Human SK-N-BE2 neuroblastoma cells: MPP8 (MPHOSPH8) knockout versus non-targeting control

MPP8, encoded by MPHOSPH8, binds histone H3 methylated at lysine 9 and, together with TASOR and periphilin, forms the HUSH complex that silences transposable elements and some young genes in heterochromatin. In this virology study MPP8 emerged as a host factor that helps varicella-zoster virus spread. SK-N-BE2 neuroblastoma cells expressing Cas9 were given a guide against MPHOSPH8 or a non-targeting guide, and whole-cell proteomes were compared without infection.

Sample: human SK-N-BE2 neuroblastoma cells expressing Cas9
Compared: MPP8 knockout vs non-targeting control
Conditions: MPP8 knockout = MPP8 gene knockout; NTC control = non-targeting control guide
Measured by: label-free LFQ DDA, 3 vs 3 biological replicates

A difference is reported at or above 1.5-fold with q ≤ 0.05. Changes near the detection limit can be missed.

Of 5911 proteins compared, 170 were higher and 202 lower in “MPP8 knockout” than in “NTC control”.

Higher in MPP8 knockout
RPL26L1 – Ribosomal protein uL24-like	6.4×, 3/3 agree
CCNDBP1 – Cyclin-D1-binding protein 1	5.2×, 2/2 agree
ZNF551 – Zinc finger protein 551	2.9×, 3/3 agree
PNMA2 – Paraneoplastic antigen Ma2	2.3×, 3/3 agree
SKI – Ski oncogene	2.2×, 3/3 agree
FAM111B – Serine protease FAM111B	1.9×, 3/3 agree
CCDC138 – Coiled-coil domain-containing protein 138	1.9×, 3/3 agree
NT5C3B – 7-methylguanosine phosphate-specific 5'-nucleotidase	1.9×, 2/2 agree
GLUL – Glutamine synthetase	1.8×, 3/3 agree
NR2C2AP – Nuclear receptor 2C2-associated protein	1.8×, 3/3 agree
EBP – 3-beta-hydroxysteroid-Delta(8),Delta(7)-isomerase	1.8×, 3/3 agree
TOMM20 – Mitochondrial import receptor subunit TOM20 homolog	1.8×, 3/3 agree
NDFIP1 – NEDD4 family-interacting protein 1	1.7×, 3/3 agree
MIEF1 – Mitochondrial ribosome and complex I assembly factor AltMIEF1	1.7×, 3/3 agree
FAR2 – Fatty acyl-CoA reductase 2	1.7×, 3/3 agree
NCOA4 – Nuclear receptor coactivator 4	1.7×, 3/3 agree
TRAPPC2/TRAPPC2B – Trafficking protein particle complex subunit 2	1.7×, 3/3 agree
VGF – Neurosecretory protein VGF	1.7×, 3/3 agree
CYCS – Cytochrome c	1.7×, 3/3 agree
DACH1 – Dachshund homolog 1	1.7×, 3/3 agree
ZHX1 – Zinc fingers and homeoboxes protein 1	1.7×, 3/3 agree
TAB2 – TGF-beta-activated kinase 1 and MAP3K7-binding protein 2	1.7×, 3/3 agree
TDRKH – Tudor and KH domain-containing protein	1.7×, 3/3 agree
COMMD7 – COMM domain-containing protein 7	1.7×, 3/3 agree
PDCD2 – Programmed cell death protein 2	1.7×, 2/2 agree
HMGCR – 3-hydroxy-3-methylglutaryl-coenzyme A reductase	1.7×, 3/3 agree
PCDHB16 – Protocadherin beta-16	1.7×, 3/3 agree
ACTL8 – Actin-like protein 8	1.7×, 3/3 agree
ASB6 – Ankyrin repeat and SOCS box protein 6	1.7×, 3/3 agree
NEFH – Neurofilament heavy polypeptide	1.6×, 3/3 agree
MSL2 – E3 ubiquitin-protein ligase MSL2	1.6×, 3/3 agree
CPLX2 – Complexin-2	1.6×, 3/3 agree
CDC7 – Cell division cycle 7-related protein kinase	1.6×, 3/3 agree
DHFR – Dihydrofolate reductase	1.6×, 3/3 agree
UBE2T – Ubiquitin-conjugating enzyme E2 T	1.6×, 3/3 agree
STMN2 – Stathmin-2	1.6×, 3/3 agree
ITM2B – Integral membrane protein 2B	1.6×, 3/3 agree
NUDT15 – Nucleotide triphosphate diphosphatase NUDT15	1.6×, 3/3 agree
THUMPD2 – U6 snRNA (guanine-N(2))-methyltransferase THUMPD2	1.6×, 3/3 agree
MAP2K4 – Dual specificity mitogen-activated protein kinase kinase 4	1.6×, 3/3 agree
RAB11FIP1 – Rab11 family-interacting protein 1	1.6×, 3/3 agree
MRPS28 – Small ribosomal subunit protein bS1m	1.6×, 3/3 agree
CDCA7L – Cell division cycle-associated 7-like protein	1.6×, 3/3 agree
GPC3 – Glypican-3	1.6×, 3/3 agree
POLE2 – DNA polymerase epsilon subunit 2	1.6×, 3/3 agree
CCNB1 – G2/mitotic-specific cyclin-B1	1.6×, 3/3 agree
DAG1 – Dystroglycan 1	1.6×, 3/3 agree
CENPI – Centromere protein I	1.6×, 2/2 agree
DDA1 – DET1- and DDB1-associated protein 1	1.6×, 3/3 agree
ELAVL2 – ELAV-like protein 2	1.6×, 3/3 agree
DBH – Dopamine beta-hydroxylase	1.6×, 3/3 agree
BCL2L12 – Bcl-2-like protein 12	1.5×, 3/3 agree
RHOB – Rho-related GTP-binding protein RhoB	1.5×, 3/3 agree
TIMM9 – Mitochondrial import inner membrane translocase subunit Tim9	1.5×, 3/3 agree
SEC14L1 – SEC14-like protein 1	1.5×, 3/3 agree
HJURP – Holliday junction recognition protein	1.5×, 3/3 agree
SERINC1 – Serine incorporator 1	1.5×, 3/3 agree
LRRC42 – Leucine-rich repeat-containing protein 42	1.5×, 3/3 agree
MRI1 – Methylthioribose-1-phosphate isomerase	1.5×, 3/3 agree
FPGS – Folylpolyglutamate synthase, mitochondrial	1.5×, 3/3 agree
MRPL18 – Large ribosomal subunit protein uL18m	1.5×, 3/3 agree

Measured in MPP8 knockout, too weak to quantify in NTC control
PDSS1 – All trans-polyprenyl-diphosphate synthase PDSS1	3/3 replicates
LMF1 – Lipase maturation factor	3/3 replicates
PCLO – Protein piccolo	3/3 replicates
DYM – Dymeclin	3/3 replicates
UBL5 – Ubiquitin-like protein 5	3/3 replicates
CCNY – Cyclin-Y	3/3 replicates
FAM177A1 – Protein FAM177A1	3/3 replicates
THG1L – Probable tRNA(His) guanylyltransferase	3/3 replicates
SS18 – Protein SSXT	3/3 replicates
REEP4 – Receptor expression-enhancing protein 4	3/3 replicates
CTHRC1 – Collagen triple helix repeat-containing protein 1	3/3 replicates
BOLA1 – BolA-like protein 1	3/3 replicates
TP53I11 – Tumor protein p53-inducible protein 11	3/3 replicates
APOL2 – Apolipoprotein L2	3/3 replicates
MKKS – Alternative protein MKKS	3/3 replicates
MEA1 – Male-enhanced antigen 1	3/3 replicates
RTN1 – Reticulon-1	3/3 replicates
RABIF – Guanine nucleotide exchange factor MSS4	3/3 replicates
CLK3 – Dual specificity protein kinase CLK3	3/3 replicates
PRR3 – Proline-rich protein 3	3/3 replicates
DECR2 – Peroxisomal 2,4-dienoyl-CoA reductase [(3E)-enoyl-CoA-producing]	3/3 replicates
PRDM15 – PR domain zinc finger protein 15	3/3 replicates
CENPM – Centromere protein M	3/3 replicates
STARD7 – StAR-related lipid transfer protein 7, mitochondrial	3/3 replicates
TOX – Thymocyte selection-associated high mobility group box protein TOX	3/3 replicates
NFYB – Nuclear transcription factor Y subunit beta	3/3 replicates
SLC38A7 – Sodium-coupled neutral amino acid transporter 7	3/3 replicates
TMEM181 – Transmembrane protein 181	3/3 replicates
PTGR2 – Prostaglandin reductase 2	3/3 replicates
DHRS4 – Dehydrogenase/reductase SDR family member 4	3/3 replicates
ZBED1 – E3 SUMO-protein ligase ZBED1	3/3 replicates
RWDD4 – RWD domain-containing protein 4	3/3 replicates
SNX25 – Sorting nexin-25	3/3 replicates
VSNL1 – Visinin-like protein 1	3/3 replicates
IFNGR1 – Interferon gamma receptor 1	3/3 replicates
AUTS2 – Autism susceptibility gene 2 protein	3/3 replicates
NECTIN2 – Nectin-2	3/3 replicates
CETN3 – Centrin-3	3/3 replicates
PARD6B/PARD6A/PARD6G – Partitioning defective 6 homolog beta	3/3 replicates
BCL2L1 – Bcl-2-like protein 1	3/3 replicates
NPC2 – NPC intracellular cholesterol transporter 2	3/3 replicates
NTHL1 – Endonuclease III-like protein 1	3/3 replicates
FAM168A – Protein FAM168A	3/3 replicates
DLG5 – Disks large homolog 5	3/3 replicates
MFGE8 – Lactadherin	3/3 replicates
C1orf50 – Uncharacterized protein C1orf50	3/3 replicates
CYBC1 – Cytochrome b-245 chaperone 1	3/3 replicates
CSNK1G2 – Casein kinase I isoform gamma-2	3/3 replicates
AP5Z1 – AP-5 complex subunit zeta-1	3/3 replicates
IMPACT – Protein IMPACT	3/3 replicates
RAB3A – Ras-related protein Rab-3A	3/3 replicates
CDR2 – Cerebellar degeneration-related protein 2	3/3 replicates
ARL5B – ADP-ribosylation factor-like protein 5B	3/3 replicates
ALKBH1 – Nucleic acid dioxygenase ALKBH1	3/3 replicates
TIMM21 – Mitochondrial import inner membrane translocase subunit Tim21	3/3 replicates
ADNP2 – Activity-dependent neuroprotector homeobox protein 2	3/3 replicates
DPY19L3 – Protein C-mannosyl-transferase DPY19L3	3/3 replicates
PBX3 – Pre-B-cell leukemia transcription factor 3	3/3 replicates
SLC25A44 – Solute carrier family 25 member 44	3/3 replicates
MTFR1 – Mitochondrial fission regulator 1	3/3 replicates
NRBF2 – Nuclear receptor-binding factor 2	3/3 replicates
LGMN – Legumain	3/3 replicates
OXSM – 3-oxoacyl-[acyl-carrier-protein] synthase, mitochondrial	3/3 replicates
PPT2 – Lysosomal thioesterase PPT2	3/3 replicates
EVL – Ena/VASP-like protein	3/3 replicates
PKIA – cAMP-dependent protein kinase inhibitor alpha	3/3 replicates
ARFRP1 – ADP-ribosylation factor-related protein 1	3/3 replicates
KDSR – 3-ketodihydrosphingosine reductase	3/3 replicates
CCDC88C – Protein Daple	3/3 replicates
HEXD – Hexosaminidase D	3/3 replicates
FAM171A2 – Protein FAM171A2	3/3 replicates
LMBRD2 – G-protein coupled receptor-associated protein LMBRD2	3/3 replicates
POLR3G – DNA-directed RNA polymerase III subunit RPC7	3/3 replicates
MT-ND1 – NADH-ubiquinone oxidoreductase chain 1	3/3 replicates
ANKRD28 – Serine/threonine-protein phosphatase 6 regulatory ankyrin repeat subunit A	3/3 replicates
C16orf87 – UPF0547 protein C16orf87	3/3 replicates
DENND2B – DENN domain-containing protein 2B	3/3 replicates
TRIM13 – E3 ubiquitin-protein ligase TRIM13	3/3 replicates
FBRSL1 – Fibrosin-1-like protein	3/3 replicates
KCTD9 – BTB/POZ domain-containing protein KCTD9	3/3 replicates
DNAJC5 – DnaJ homolog subfamily C member 5	3/3 replicates
PCDH7 – Protocadherin-7	3/3 replicates
HEATR5A – HEAT repeat-containing protein 5A	3/3 replicates
PRKG1 – cGMP-dependent protein kinase 1	3/3 replicates
TRMT10A – tRNA methyltransferase 10 homolog A	3/3 replicates
REXO1 – RNA exonuclease 1 homolog	3/3 replicates
HDAC8 – Histone deacetylase 8	3/3 replicates
DTWD1 – tRNA-uridine aminocarboxypropyltransferase 1	3/3 replicates
AMD1 – S-adenosylmethionine decarboxylase proenzyme	3/3 replicates
STK11 – Serine/threonine-protein kinase STK11	3/3 replicates
TXNIP – Thioredoxin-interacting protein	3/3 replicates
PRKD2 – Serine/threonine-protein kinase D2	3/3 replicates
PIAS3 – E3 SUMO-protein ligase PIAS3	3/3 replicates
GDAP1L1 – Ganglioside-induced differentiation-associated protein 1-like 1	3/3 replicates
GALNT6 – Polypeptide N-acetylgalactosaminyltransferase 6	3/3 replicates
ATXN7L2 – Ataxin-7-like protein 2	3/3 replicates
NANP – N-acylneuraminate-9-phosphatase	3/3 replicates
ZDHHC13 – Palmitoyltransferase ZDHHC13	3/3 replicates
SLC4A7 – Sodium bicarbonate cotransporter 3	3/3 replicates
OXNAD1 – Oxidoreductase NAD-binding domain-containing protein 1	3/3 replicates
ALKBH8 – tRNA (carboxymethyluridine(34)-5-O)-methyltransferase ALKBH8	3/3 replicates
MOSPD2 – Motile sperm domain-containing protein 2	3/3 replicates
CAB39L – Calcium-binding protein 39-like	3/3 replicates
IGF2 – Insulin-like growth factor 2	3/3 replicates
SATB1 – DNA-binding protein SATB1	3/3 replicates
TPST1 – Protein-tyrosine sulfotransferase 1	3/3 replicates
CNNM3 – Metal transporter CNNM3	3/3 replicates
RHBDF2 – Inactive rhomboid protein 2	3/3 replicates
FANCG – Fanconi anemia group G protein	3/3 replicates

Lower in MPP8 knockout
TASOR – Protein TASOR	7.9×, 3/3 agree
ANXA1 – Annexin A1	6×, 3/3 agree
CD59 – CD59 glycoprotein	3×, 3/3 agree
SDHC – Succinate dehydrogenase cytochrome b560 subunit, mitochondrial	2.4×, 3/3 agree
CNN2 – Calponin-2	2.3×, 2/2 agree
TAGLN – Transgelin	2.2×, 3/3 agree
EPDR1 – Mammalian ependymin-related protein 1	2.2×, 2/2 agree
PTN – Pleiotrophin	2.1×, 3/3 agree
TNIK – TRAF2 and NCK-interacting protein kinase	1.9×, 2/2 agree
CD109 – CD109 antigen	1.9×, 3/3 agree
FN1 – Fibronectin	1.9×, 3/3 agree
S100A10 – Protein S100-A10	1.9×, 3/3 agree
GPX1 – Glutathione peroxidase 1	1.8×, 3/3 agree
PDLIM1 – PDZ and LIM domain protein 1	1.8×, 3/3 agree
CD9 – CD9 antigen	1.8×, 2/2 agree
EHD3 – EH domain-containing protein 3	1.8×, 3/3 agree
PDE6D – Retinal rod rhodopsin-sensitive cGMP 3',5'-cyclic phosphodiesterase subunit delta	1.8×, 3/3 agree
FSTL1 – Follistatin-related protein 1	1.8×, 3/3 agree
DNAJC16 – DnaJ homolog subfamily C member 16	1.8×, 3/3 agree
ISOC2 – Isochorismatase domain-containing protein 2	1.8×, 3/3 agree
LCP1 – Plastin-2	1.8×, 3/3 agree
PYGL – Glycogen phosphorylase, liver form	1.8×, 3/3 agree
FBLL1 – RNA 2'-O-methyltransferase FBLL1	1.7×, 3/3 agree
PPHLN1 – Periphilin-1	1.7×, 3/3 agree
GPC6 – Glypican-6	1.7×, 3/3 agree
LGALS3 – Galectin-3	1.7×, 3/3 agree
PRPF39 – Pre-mRNA-processing factor 39	1.7×, 3/3 agree
ARF5 – ADP-ribosylation factor 5	1.7×, 3/3 agree
COTL1 – Coactosin-like protein	1.7×, 3/3 agree
COL5A1 – Collagen alpha-1(V) chain	1.7×, 3/3 agree
UBR3 – E3 ubiquitin-protein ligase UBR3	1.7×, 2/2 agree
CORIN – Atrial natriuretic peptide-converting enzyme	1.7×, 3/3 agree
FBXO28 – F-box only protein 28	1.6×, 3/3 agree
CETN2 – Centrin-2	1.6×, 3/3 agree
CD44 – CD44 antigen	1.6×, 3/3 agree
DNAJC19 – Mitochondrial import inner membrane translocase subunit TIM14	1.6×, 3/3 agree
NRP1 – Neuropilin-1	1.6×, 3/3 agree
BCL7C – B-cell CLL/lymphoma 7 protein family member C	1.6×, 3/3 agree
RAPGEF6 – Rap guanine nucleotide exchange factor 6	1.6×, 2/2 agree
F13A1 – Coagulation factor XIII A chain	1.6×, 3/3 agree
MED18 – Mediator of RNA polymerase II transcription subunit 18	1.6×, 3/3 agree
NEDD4 – E3 ubiquitin-protein ligase NEDD4	1.6×, 3/3 agree
MAK16 – Protein MAK16 homolog	1.6×, 3/3 agree
P4HA2 – Prolyl 4-hydroxylase subunit alpha-2	1.6×, 3/3 agree
S100A4 – Protein S100-A4	1.6×, 3/3 agree
CPT1A – Carnitine O-palmitoyltransferase 1, liver isoform	1.6×, 3/3 agree
PARL – Presenilin-associated rhomboid-like protein, mitochondrial	1.6×, 3/3 agree
NMT2 – Glycylpeptide N-tetradecanoyltransferase 2	1.5×, 2/2 agree
ITGA2 – Integrin alpha-2	1.5×, 3/3 agree
MBOAT7 – Membrane-bound acylglycerophosphatidylinositol O-acyltransferase MBOAT7	1.5×, 2/2 agree
ALDH4A1 – Delta-1-pyrroline-5-carboxylate dehydrogenase, mitochondrial	1.5×, 2/2 agree
COL1A1 – Collagen alpha-1(I) chain	1.5×, 3/3 agree
ENO3 – Beta-enolase	1.5×, 2/2 agree
LDLR – Low-density lipoprotein receptor	1.5×, 3/3 agree
PALM – Paralemmin-1	1.5×, 3/3 agree
ATXN1L – Ataxin-1-like	1.5×, 3/3 agree
NAB2 – NGFI-A-binding protein 2	1.5×, 3/3 agree
RASA1 – Ras GTPase-activating protein 1	1.5×, 3/3 agree
IQGAP2 – Ras GTPase-activating-like protein IQGAP2	1.5×, 3/3 agree
INTS2 – Integrator complex subunit 2	1.5×, 3/3 agree
TMED10 – Transmembrane emp24 domain-containing protein 10	1.5×, 3/3 agree

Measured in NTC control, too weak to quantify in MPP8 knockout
BLTP3A – Bridge-like lipid transfer protein family member 3A	3/3 replicates
CLEC16A – Protein CLEC16A	3/3 replicates
CBR3 – Carbonyl reductase [NADPH] 3	3/3 replicates
MPHOSPH8 – M-phase phosphoprotein 8	3/3 replicates
AHNAK2 – Protein AHNAK2	3/3 replicates
COA4 – Cytochrome c oxidase assembly factor 4 homolog, mitochondrial	3/3 replicates
SLC30A7 – Zinc transporter 7	3/3 replicates
KDM5A – Lysine-specific demethylase 5A	3/3 replicates
KLHL7 – Kelch-like protein 7	3/3 replicates
CMC2 – COX assembly mitochondrial protein 2 homolog	3/3 replicates
TSR2 – Pre-rRNA-processing protein TSR2 homolog	3/3 replicates
SELENOI – Ethanolaminephosphotransferase 1	3/3 replicates
ALG8 – Dolichyl pyrophosphate Glc1Man9GlcNAc2 alpha-1,3-glucosyltransferase	3/3 replicates
MYLK – Myosin light chain kinase, smooth muscle	3/3 replicates
RAVER2 – Ribonucleoprotein PTB-binding 2	3/3 replicates
INPP5F – Phosphatidylinositide phosphatase SAC2	3/3 replicates
CERS6 – Ceramide synthase 6	3/3 replicates
C1orf122 – Uncharacterized protein C1orf122	3/3 replicates
TADA2B – Transcriptional adapter 2-beta	3/3 replicates
F8A1 – 40-kDa huntingtin-associated protein	3/3 replicates
NSUN6 – tRNA (cytosine(72)-C(5))-methyltransferase NSUN6	3/3 replicates
ANKRD54 – Ankyrin repeat domain-containing protein 54	3/3 replicates
PPP3CC – Serine/threonine-protein phosphatase 2B catalytic subunit gamma isoform	3/3 replicates
LUM – Lumican	3/3 replicates
ASTN2 – Astrotactin-2	3/3 replicates
HOXC6 – Homeobox protein Hox-C6	3/3 replicates
SCGN – Secretagogin	3/3 replicates
DNAJB14 – DnaJ homolog subfamily B member 14	3/3 replicates
CHMP2B – Charged multivesicular body protein 2b	3/3 replicates
MYOF – Myoferlin	3/3 replicates
EMC4 – ER membrane protein complex subunit 4	3/3 replicates
LYSMD2 – LysM and putative peptidoglycan-binding domain-containing protein 2	3/3 replicates
PEX3 – Peroxisomal biogenesis factor 3	3/3 replicates
GLMP – Glycosylated lysosomal membrane protein	3/3 replicates
HDAC9 – Histone deacetylase 9	3/3 replicates
TRAPPC5 – Trafficking protein particle complex subunit 5	3/3 replicates
TRAPPC13 – Trafficking protein particle complex subunit 13	3/3 replicates
ITGA11 – Integrin alpha-11	3/3 replicates
YAF2 – YY1-associated factor 2	3/3 replicates
VPS37C – Vacuolar protein sorting-associated protein 37C	3/3 replicates
BET1 – BET1 homolog	3/3 replicates
PPP1R13L – RelA-associated inhibitor	3/3 replicates
IRF3 – Interferon regulatory factor 3	3/3 replicates
KIAA0319L – Dyslexia-associated protein KIAA0319-like protein	3/3 replicates
ROCK1 – Rho-associated protein kinase 1	3/3 replicates
SLC12A4 – Solute carrier family 12 member 4	3/3 replicates
SENP5 – Sentrin-specific protease 5	3/3 replicates
SH3KBP1 – SH3 domain-containing kinase-binding protein 1	3/3 replicates
DNAJB2 – DnaJ homolog subfamily B member 2	3/3 replicates
PDF – Peptide deformylase, mitochondrial	3/3 replicates
GPX4 – Phospholipid hydroperoxide glutathione peroxidase GPX4	3/3 replicates
TRMT13 – tRNA:m(4)X modification enzyme TRM13 homolog	3/3 replicates
XPA – DNA repair protein complementing XP-A cells	3/3 replicates
MTFP1 – Mitochondrial fission process protein 1	3/3 replicates
SLC25A20 – Mitochondrial carnitine/acylcarnitine carrier protein	3/3 replicates
AUH – Methylglutaconyl-CoA hydratase, mitochondrial	3/3 replicates
MBIP – MAP3K12-binding inhibitory protein 1	3/3 replicates
ESCO2 – N-acetyltransferase ESCO2	3/3 replicates
TUT4 – Terminal uridylyltransferase 4	3/3 replicates
SMARCA2 – SWI/SNF-related matrix-associated actin-dependent regulator of chromatin subfamily A member 2	3/3 replicates
SORCS1 – VPS10 domain-containing receptor SorCS1	3/3 replicates
TBCEL – Tubulin-specific chaperone cofactor E-like protein	3/3 replicates
PCDH1 – Protocadherin-1	3/3 replicates
RAD1 – Cell cycle checkpoint protein RAD1	3/3 replicates
VPS8 – Vacuolar protein sorting-associated protein 8 homolog	3/3 replicates
SS18L2 – SS18-like protein 2	3/3 replicates
TMEM115 – Transmembrane protein 115	3/3 replicates
SLC30A5 – Proton-coupled zinc antiporter SLC30A5	3/3 replicates
NEMP1 – Nuclear envelope integral membrane protein 1	3/3 replicates
CMC1 – COX assembly mitochondrial protein homolog	3/3 replicates
IRF2 – Interferon regulatory factor 2	3/3 replicates
LIN52 – Protein lin-52 homolog	3/3 replicates
PKNOX1 – Homeobox protein PKNOX1	3/3 replicates
SC5D – Lathosterol oxidase	3/3 replicates
TRIM3 – Tripartite motif-containing protein 3	3/3 replicates
FMNL3 – Formin-like protein 3	3/3 replicates
ZFYVE1 – Zinc finger FYVE domain-containing protein 1	3/3 replicates
DESI1 – Desumoylating isopeptidase 1	3/3 replicates
MCUR1 – Mitochondrial calcium uniporter regulator 1	3/3 replicates
FAM8A1 – Protein FAM8A1	3/3 replicates
TRMT61B – tRNA (adenine(58)-N(1))-methyltransferase, mitochondrial	3/3 replicates
SSBP4 – Single-stranded DNA-binding protein 4	3/3 replicates
GZF1 – GDNF-inducible zinc finger protein 1	3/3 replicates
CLDND1 – Claudin domain-containing protein 1	3/3 replicates
KCTD18 – BTB/POZ domain-containing protein KCTD18	3/3 replicates
YBEY – Endoribonuclease YbeY	3/3 replicates
PHAF1 – Phagosome assembly factor 1	3/3 replicates
LZTS2 – Leucine zipper putative tumor suppressor 2	3/3 replicates
ZBTB9 – Zinc finger and BTB domain-containing protein 9	3/3 replicates
DESI2 – Deubiquitinase DESI2	3/3 replicates
MGAT1 – Alpha-1,3-mannosyl-glycoprotein 2-beta-N-acetylglucosaminyltransferase	3/3 replicates
FERMT3 – Fermitin family homolog 3	3/3 replicates
CDK19 – Cyclin-dependent kinase 19	3/3 replicates
TRAM1 – Translocating chain-associated membrane protein 1	3/3 replicates
TMEM63B – Mechanosensitive cation channel TMEM63B	3/3 replicates
MCEE – Methylmalonyl-CoA epimerase, mitochondrial	3/3 replicates
SELENOH – Selenoprotein H	3/3 replicates
PDE4DIP – Myomegalin	3/3 replicates
UBXN8 – UBX domain-containing protein 8	3/3 replicates
METTL8 – tRNA N(3)-cytidine methyltransferase METTL8, mitochondrial	3/3 replicates
PIAS1 – E3 SUMO-protein ligase PIAS1	3/3 replicates
TRIM11 – E3 ubiquitin-protein ligase TRIM11	3/3 replicates
SH3BGRL – Adapter SH3BGRL	3/3 replicates
ULK3 – Serine/threonine-protein kinase ULK3	3/3 replicates
SUCO – SUN domain-containing ossification factor	3/3 replicates
MBTD1 – MBT domain-containing protein 1	3/3 replicates
RIC8B – Chaperone Ric-8B	3/3 replicates
PICK1 – PRKCA-binding protein	3/3 replicates
MACO1 – Macoilin	3/3 replicates
PRKAB2 – 5'-AMP-activated protein kinase subunit beta-2	3/3 replicates
ICE1 – Little elongation complex subunit 1	3/3 replicates
MBD1 – Methyl-CpG-binding domain protein 1	3/3 replicates
DPP8 – Dipeptidyl peptidase 8	3/3 replicates
MAD2L2 – Mitotic spindle assembly checkpoint protein MAD2B	3/3 replicates
CLU – Clusterin	3/3 replicates
SLC38A9 – Neutral amino acid transporter 9	3/3 replicates
AMBRA1 – Activating molecule in BECN1-regulated autophagy protein 1	3/3 replicates
MPP1 – 55 kDa erythrocyte membrane protein	3/3 replicates
C1orf43 – Protein C1orf43	3/3 replicates
NFATC3 – Nuclear factor of activated T-cells, cytoplasmic 3	3/3 replicates
SPRY1 – Protein sprouty homolog 1	3/3 replicates
B3GLCT – Beta-1,3-glucosyltransferase	3/3 replicates
FBXO21 – F-box only protein 21	3/3 replicates
TM7SF3 – Transmembrane 7 superfamily member 3	3/3 replicates
RUSC1 – AP-4 complex accessory subunit RUSC1	3/3 replicates
NAB1 – NGFI-A-binding protein 1	3/3 replicates
KSR1 – Kinase suppressor of Ras 1	3/3 replicates
RNF34 – E3 ubiquitin-protein ligase RNF34	3/3 replicates
CAMKK1 – Calcium/calmodulin-dependent protein kinase kinase 1	3/3 replicates
PBLD – Phenazine biosynthesis-like domain-containing protein	3/3 replicates
SH3BGRL2 – SH3 domain-binding glutamic acid-rich-like protein 2	3/3 replicates
WDTC1 – WD and tetratricopeptide repeats protein 1	3/3 replicates
GSTM4/GSTM1 – Glutathione S-transferase Mu 4	3/3 replicates
CKAP2L – Cytoskeleton-associated protein 2-like	3/3 replicates
PLPP6 – Polyisoprenoid diphosphate/phosphate phosphohydrolase PLPP6	3/3 replicates
MRM2 – rRNA methyltransferase 2, mitochondrial	3/3 replicates
ACP6 – Lysophosphatidic acid phosphatase type 6	3/3 replicates
MAPK7 – Mitogen-activated protein kinase 7	3/3 replicates
DCAF5 – DDB1- and CUL4-associated factor 5	3/3 replicates
OSBPL6 – Oxysterol-binding protein-related protein 6	3/3 replicates
ADGRL3 – Latrophilin-3	3/3 replicates

MPHOSPH8 was not detected in the knockout cells, and its HUSH partners TASOR and periphilin-1 (PPHLN1) are lower, consistent with destabilization of the complex when MPP8 is lost. Several mesenchymal or substrate-adherent markers (annexin A1, transgelin, calponin-2, fibronectin) are lower while neuronal proteins such as VGF, stathmin-2 and ELAVL2 are higher, which may reflect a shift in cell state within the line rather than a direct effect of MPP8. The knockout is a single engineered cell population, so some differences could stem from its derivation.